== 6-phosphofructo-2-kinase/fructose-2,6-biphosphatase 2 (PFKFB2), Equus caballus ==

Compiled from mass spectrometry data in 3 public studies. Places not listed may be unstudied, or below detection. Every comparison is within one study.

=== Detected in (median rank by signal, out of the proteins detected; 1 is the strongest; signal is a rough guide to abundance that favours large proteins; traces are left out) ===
• right ventricle [rank 390 of 4600 (1 study)]
• left ventricle [rank 350 of 3600 (2 studies, 320 to 380)]
• right atrium [rank 620 of 3900 (2 studies, 540 to 700)]
• left atrium [rank 590 of 3100 (3 studies, 410 to 740)]